Title: eEF5 (Eukaryotic translation initiation factor 5A) in Drosophila melanogaster [Q9GU68]

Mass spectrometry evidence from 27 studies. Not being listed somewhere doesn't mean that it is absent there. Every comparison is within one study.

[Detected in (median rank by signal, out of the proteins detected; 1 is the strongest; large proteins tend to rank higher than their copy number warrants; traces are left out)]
* embryo	#32 of 1600 (1 study)
* preblastoderm embryo extract	#130 of 2500 (1 study)
* larva	#210 of 5100 (2 studies, 150 to 260)
* testis	#220 of 5700 (1 study)
* whole body	#180 of 3100 (3 studies, 96 to 190)
* S2 cells (Drosophila melanogaster with Cricket paralysis virus)	#100 of 750 (2 studies, 67 to 140)
* flight muscle	#200 of 2200 (1 study)
* S2 cells	#160 of 1400 (1 study)
* male accessory gland	#190 of 1500 (1 study)
* head	#350 of 4600 (4 studies, 200 to 470)
* prepupa	#560 of 6900 (1 study)
* midgut	#350 of 1900 (2 studies, 160 to 540)
* trachea	#350 of 700 (1 study)
* female reproductive tract	#590 of 1700 (1 study)
* S2R+ cells	#1000 of 4200 (1 study)

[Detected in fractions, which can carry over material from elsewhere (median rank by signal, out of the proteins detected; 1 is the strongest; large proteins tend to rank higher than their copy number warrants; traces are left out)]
* L2-4 cells, cytoplasm	#52 of 3300 (1 study)
* L2-4 cells, membranes	#80 of 3900 (1 study)
* L2-4 cells, soluble nuclear extract	#85 of 3800 (1 study)
* L2-4 cells, chromatin	#83 of 3400 (1 study)
* embryo, nucleus	#120 of 3600 (1 study)
* ovarian somatic cells, chromatin	#130 of 690 (1 study)
* L2-4 cells, final pellet	#310 of 3300 (1 study)
* S2 cells, lipid droplets	#610 of 4100 (1 study)
* Kc167 cells, nucleus	#590 of 3600 (1 study)
* brain, mitochondria	#530 of 2000 (1 study)

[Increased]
* P. entomophila infection (16 h) vs uninfected — dissected guts of adult female Drosophila melanogaster — 2.3× (n=5)

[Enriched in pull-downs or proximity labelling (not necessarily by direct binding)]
* formaldehyde crosslinked vs non-crosslinked — oligo-dT polyA+ RNA pull-downs from Drosophila S2 cells — 8× (n=3)